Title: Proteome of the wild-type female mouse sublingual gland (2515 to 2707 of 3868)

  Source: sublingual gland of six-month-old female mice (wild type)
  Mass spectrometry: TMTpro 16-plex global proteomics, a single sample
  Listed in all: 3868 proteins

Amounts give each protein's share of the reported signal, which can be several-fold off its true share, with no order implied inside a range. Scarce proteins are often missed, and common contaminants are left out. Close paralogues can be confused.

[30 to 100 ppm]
  Adss1 Adenylosuccinate synthetase isozyme 1
  Afm Afamin
  Arpp19 cAMP-regulated phosphoprotein 19
  Atp8b1 Phospholipid-transporting ATPase IC
  Aup1 Lipid droplet-regulating VLDL assembly factor AUP1
  Cdipt CDP-diacylglycerol--inositol 3-phosphatidyltransferase
  Cmc2 COX assembly mitochondrial protein 2 homolog
  Coq6 Ubiquinone biosynthesis monooxygenase COQ6, mitochondrial
  Cpsf2 Cleavage and polyadenylation specificity factor subunit 2
  Creb1 Cyclic AMP-responsive element-binding protein 1
  Cyp2b10 Cytochrome P450 2B10
  Dhx29 ATP-dependent RNA helicase DHX29
  Dnajc19 Mitochondrial import inner membrane translocase subunit TIM14
  Dr1 Protein Dr1
  Dtna Dystrobrevin alpha
  Egfr Epidermal growth factor receptor
  Eloc Elongin-C
  Elp3 Elongator complex protein 3
  Enoph1 Enolase-phosphatase E1
  Enpp1 Ectonucleotide pyrophosphatase/phosphodiesterase family member 1
  Fblim1 Filamin-binding LIM protein 1
  Fhip2a FHF complex subunit HOOK interacting protein 2A
  Flad1 FAD synthase
  Fnbp1 Formin-binding protein 1
  Gclm Glutamate--cysteine ligase regulatory subunit
  Gipc1 PDZ domain-containing protein GIPC1
  Gnai3 Guanine nucleotide-binding protein G(i) subunit alpha-3
  Gnpda1 Glucosamine-6-phosphate deaminase 1
  Gpr180 Integral membrane protein GPR180
  Grk2 Beta-adrenergic receptor kinase 1
  Gtf2a1 Transcription initiation factor IIA subunit 1
  H2-Eb1 H-2 class II histocompatibility antigen, I-A beta chain
  H2bc21 Histone H2B type 2-E
  Heatr5b HEAT repeat-containing protein 5B
  Hint3 Adenosine 5'-monophosphoramidase HINT3
  Hmox2 Heme oxygenase 2
  Hnmt Histamine N-methyltransferase
  Hs1bp3 HCLS1-binding protein 3
  Htatip2 Protein HTATIP2
  Ier3ip1 Immediate early response 3-interacting protein 1
  Ifi204 Interferon-activable protein 204
  Inhca Inhibitor of carbonic anhydrase
  Lgals3bp Galectin-3-binding protein
  Lsm12 Protein LSM12
  Lsm14a Protein LSM14 homolog A
  Lss Lanosterol synthase
  Man2a1 Alpha-mannosidase 2
  Maoa Amine oxidase [flavin-containing] A
  Map2 Microtubule-associated protein 2
  Mbd2 Methyl-CpG-binding domain protein 2
  Mob2 MOB kinase activator 2
  Mpdu1 Mannose-P-dolichol utilization defect 1 protein
  Mrpl11 Large ribosomal subunit protein uL11m
  Myadm Myeloid-associated differentiation marker
  Myh1 Myosin-1
  Ncln BOS complex subunit NCLN
  Nectin2 Nectin-2
  Nenf Neudesin
  Nme3 Nucleoside diphosphate kinase 3
  Nmral1 NmrA-like family domain-containing protein 1
  Oard1 ADP-ribose glycohydrolase OARD1
  Paox Peroxisomal N(1)-acetyl-spermine/spermidine oxidase
  Pbx1 Pre-B-cell leukemia transcription factor 1
  Pbxip1 Pre-B-cell leukemia transcription factor-interacting protein 1
  Pcyt2 Ethanolamine-phosphate cytidylyltransferase
  Pea15 Astrocytic phosphoprotein PEA-15
  Plrg1 Pleiotropic regulator 1
  Pm20d2 Xaa-Arg dipeptidase
  Poldip3 Polymerase delta-interacting protein 3
  Ppp6r1 Serine/threonine-protein phosphatase 6 regulatory subunit 1
  Prmt5 Protein arginine N-methyltransferase 5
  Prpf4 U4/U6 small nuclear ribonucleoprotein Prp4
  Ptcd3 Small ribosomal subunit protein mS39
  Ptk2 Focal adhesion kinase 1
  Rcor1 REST corepressor 1
  Rhpn2 Rhophilin-2
  Ric8a Chaperone Ric-8A
  Rint1 RAD50-interacting protein 1
  Rtn3 Reticulon-3
  Rusf1 RUS family member 1
  Saraf Store-operated calcium entry-associated regulatory factor
  Sec23a Protein transport protein Sec23A
  Sf3a2 Splicing factor 3A subunit 2
  Sf3b4 Splicing factor 3B subunit 4
  Sil1 Nucleotide exchange factor SIL1
  Slc16a7 Monocarboxylate transporter 2
  Slc7a5 Large neutral amino acids transporter small subunit 1
  Smarcb1 SWI/SNF-related matrix-associated actin-dependent regulator of chromatin subfamily B member 1
  Stam Signal transducing adapter molecule 1
  Steap4 Metalloreductase STEAP4
  Strn4 Striatin-4
  Tapbpl Tapasin-related protein
  Tfrc Transferrin receptor protein 1
  Tmem43 Transmembrane protein 43
  Triap1 TP53-regulated inhibitor of apoptosis 1
  Trir Telomerase RNA component interacting RNase
  Trmt112 Multifunctional methyltransferase subunit TRM112-like protein
  Twf2 Twinfilin-2
  Uqcr10 Cytochrome b-c1 complex subunit 9
  Uros Uroporphyrinogen-III synthase
  Vps18 Vacuolar protein sorting-associated protein 18 homolog
  Vps33b Vacuolar protein sorting-associated protein 33B
  Vta1 Vacuolar protein sorting-associated protein VTA1 homolog

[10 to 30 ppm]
  Abracl Costars family protein ABRACL
  Ap1s1 AP-1 complex subunit sigma-1A
  Arl2 ADP-ribosylation factor-like protein 2
  Bag2 BAG family molecular chaperone regulator 2
  Bckdk Branched-chain alpha-ketoacid dehydrogenase kinase
  Bin2 Bridging integrator 2
  Cadm4 Cell adhesion molecule 4
  Camk1 Calcium/calmodulin-dependent protein kinase type 1
  Cbfb Core-binding factor subunit beta
  Ccdc43 Coiled-coil domain-containing protein 43
  Ceacam1 Cell adhesion molecule CEACAM1
  Cggbp1 CGG triplet repeat-binding protein 1
  Col5a2 Collagen alpha-2(V) chain
  Ctss Cathepsin S
  Dctn6 Dynactin subunit 6
  Dcun1d1 DCN1-like protein 1
  Dhfr Dihydrofolate reductase
  Dhrs7b Dehydrogenase/reductase SDR family member 7B
  Dnajc25 DnaJ homolog subfamily C member 25
  Ecm1 Extracellular matrix protein 1
  Elp1 Elongator complex protein 1
  Ethe1 Persulfide dioxygenase ETHE1, mitochondrial
  Fam91a1 Protein FAM91A1
  Fbln5 Fibulin-5
  Fkbp5 Peptidyl-prolyl cis-trans isomerase FKBP5
  Fnta Protein farnesyltransferase/geranylgeranyltransferase type-1 subunit alpha
  Fth1 Ferritin heavy chain
  Golga1 Golgin subfamily A member 1
  Golph3l Golgi phosphoprotein 3-like
  Hddc2 5'-deoxynucleotidase HDDC2
  Ifi30 Gamma-interferon-inducible lysosomal thiol reductase
  Ipo4 Importin-4
  Isyna1 Inositol-3-phosphate synthase 1
  Lancl1 Glutathione S-transferase LANCL1
  Lipe Hormone-sensitive lipase
  Lyplal1 Lysophospholipase-like protein 1
  Map2k4 Dual specificity mitogen-activated protein kinase kinase 4
  Mapre3 Microtubule-associated protein RP/EB family member 3
  Mgat1 Alpha-1,3-mannosyl-glycoprotein 2-beta-N-acetylglucosaminyltransferase
  Mmaa Methylmalonic aciduria type A homolog, mitochondrial
  Mrpl39 Large ribosomal subunit protein mL39
  Mrps11 Small ribosomal subunit protein uS11m
  Mtnd5 NADH-ubiquinone oxidoreductase chain 5
  Nfic Nuclear factor 1 C-type
  Nup85 Nuclear pore complex protein Nup85
  Pik3r4 Phosphoinositide 3-kinase regulatory subunit 4
  Pin4 Peptidyl-prolyl cis-trans isomerase NIMA-interacting 4
  Ppp1r37 Protein phosphatase 1 regulatory subunit 37
  Prrc2c Protein PRRC2C
  Ptgr1 Prostaglandin reductase 1
  Ptpn1 Tyrosine-protein phosphatase non-receptor type 1
  Ptpn23 Tyrosine-protein phosphatase non-receptor type 23
  Rab21 Ras-related protein Rab-21
  Rbpms RNA-binding protein with multiple splicing
  Rpl22l1 Ribosomal protein eL22-like 1
  Rpp25l Ribonuclease P protein subunit p25-like protein
  Sccpdh Saccharopine dehydrogenase-like oxidoreductase
  Sec14l4 SEC14-like protein 4
  Septin8 Septin-8
  Serpinb5 Serpin B5
  Sfn 14-3-3 protein sigma
  Sh3bp1 SH3 domain-binding protein 1
  Slc25a10 Mitochondrial dicarboxylate carrier
  Slc25a24 Mitochondrial adenyl nucleotide antiporter SLC25A24
  Slc38a10 Solute carrier family 38 member 10
  Slc44a4 Choline transporter-like protein 4
  Smap1 Stromal membrane-associated protein 1
  Snx27 Sorting nexin-27
  Spag7 Sperm-associated antigen 7
  Sts Steryl-sulfatase
  Stxbp6 Syntaxin-binding protein 6
  Syvn1 E3 ubiquitin-protein ligase synoviolin
  Timm23 Mitochondrial import inner membrane translocase subunit Tim23
  Tiprl TIP41-like protein
  Tma7 Translation machinery-associated protein 7
  Tmem11 Transmembrane protein 11, mitochondrial
  Tmem30a Cell cycle control protein 50A
  Tra2a Transformer-2 protein homolog alpha
  Trappc3 Trafficking protein particle complex subunit 3
  Trim25 E3 ubiquitin/ISG15 ligase TRIM25
  Trip10 Cdc42-interacting protein 4
  Tsfm Elongation factor Ts, mitochondrial
  Ttc1 Tetratricopeptide repeat protein 1
  Ube4a Ubiquitin conjugation factor E4 A
  Ubxn7 UBX domain-containing protein 7
  Unc119b Protein unc-119 homolog B
  Usp39 Ubiquitin carboxyl-terminal hydrolase 39
  Wdr77 Methylosome protein WDR77
  Wipi2 WD repeat domain phosphoinositide-interacting protein 2
  Zw10 Centromere/kinetochore protein zw10 homolog